Title: OPG116 Uracil-DNA glycosylase in Vaccinia virus [P04303]

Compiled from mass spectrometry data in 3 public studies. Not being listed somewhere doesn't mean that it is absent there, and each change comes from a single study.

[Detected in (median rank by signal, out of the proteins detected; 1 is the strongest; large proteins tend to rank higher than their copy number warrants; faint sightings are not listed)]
- THP-1 macrophages (Homo sapiens with Vaccinia virus) | #2100 of 7200 (1 study)
- HFFF-TERT fibroblasts (Homo sapiens with Vaccinia virus) | #3400 of 6500 (2 studies, 3100 to 3800)

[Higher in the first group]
- vaccinia virus 4 h vs 18 h mock — human HFFF-TERT fibroblasts — 3.8× (n=3)
- vaccinia virus 6 h vs 18 h mock — human HFFF-TERT fibroblasts — 7.7× (n=3)
- vaccinia virus 8 h vs 18 h mock — human HFFF-TERT fibroblasts — 8.6× (n=3)
- vaccinia virus 12 h vs 18 h mock — human HFFF-TERT fibroblasts — 8.6× (n=3); this study has 3 more such comparisons
- MVA infection (8 h) vs mock-infected — human HFFF-TERT telomerase-immortalised foreskin fibroblasts — 78× (n=2)
- MVA infection (12 h) vs mock-infected — human HFFF-TERT telomerase-immortalised foreskin fibroblasts — 90× (n=2)
- MVA infection (18 h) vs mock-infected — human HFFF-TERT telomerase-immortalised foreskin fibroblasts — 86× (n=2)
- MVA infection with cytosine arabinoside (18 h) vs mock-infected — human HFFF-TERT telomerase-immortalised foreskin fibroblasts — 93× (n=2)
- vvDD-IL15 vaccinia virus infection vs mock — human PANC-1 pancreatic carcinoma cells — 3.9× (n=4)
- vvDD-IL2 vaccinia virus infection vs mock — human PANC-1 pancreatic carcinoma cells — 4.3× (n=4)